rtcb (RNA-splicing ligase RtcB homolog), Danio rerio

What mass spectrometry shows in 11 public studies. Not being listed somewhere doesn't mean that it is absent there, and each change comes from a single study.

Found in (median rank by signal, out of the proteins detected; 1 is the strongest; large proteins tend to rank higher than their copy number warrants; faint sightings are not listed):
  retina — rank 490 of 1300 (1 study)
  liver — rank 1000 of 5200 (1 study)
  brain — rank 400 of 800 (1 study)
  embryo — rank 1200 of 5700 (2 studies, 590 to 1800)
  larval trunk — rank 1400 of 5700 (1 study)
  larva — rank 1500 of 6000 (1 study)
  PAC2 cells — rank 1800 of 6400 (1 study)
  eye — rank 1200 of 2700 (1 study)
  sperm — rank 1900 of 4700 (1 study)

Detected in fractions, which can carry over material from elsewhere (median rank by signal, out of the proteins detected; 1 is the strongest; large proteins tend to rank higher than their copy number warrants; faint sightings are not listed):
  lens, cortex — rank 470 of 1600 (1 study)